Compounds identified in dissolved organic matter of seawater at an intertidal stromatolite site near Port Elizabeth, South Africa

Seawater was collected at a flagged site beside the Schoenmakerskop intertidal stromatolites near Port Elizabeth, South Africa, over two days in November 2018. Its dissolved organic matter was analysed by reversed-phase LC-MS/MS in positive mode. Compounds were named by matching fragmentation spectra to reference libraries. These stromatolites are living, layered microbial mats that form where groundwater seeps meet the sea.

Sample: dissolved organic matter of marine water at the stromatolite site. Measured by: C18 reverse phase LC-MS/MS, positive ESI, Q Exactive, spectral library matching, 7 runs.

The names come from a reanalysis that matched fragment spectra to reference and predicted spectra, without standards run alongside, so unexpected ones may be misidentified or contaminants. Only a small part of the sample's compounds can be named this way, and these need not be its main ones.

| name | runs identified in |
| --- | --- |
| Domoic acid | 7/7 |
| Phenylacetylglycine | 7/7 |
| Dihydroactinidiolide | 6/7 |
| Phenylacetylglutamic acid | 6/7 |
| Phenylacetylglutamine | 6/7 |
| Lumichrome | 4/7 |
| Kynurenine | 2/7 |

Domoic acid, a neurotoxin made by marine diatoms such as Pseudo-nitzschia, was matched in every run. Phenylacetylglycine and phenylacetylglutamine are conjugates typical of mammalian and gut-microbial metabolism and may point to a wastewater input, but all names here are library matches and not confirmed with standards.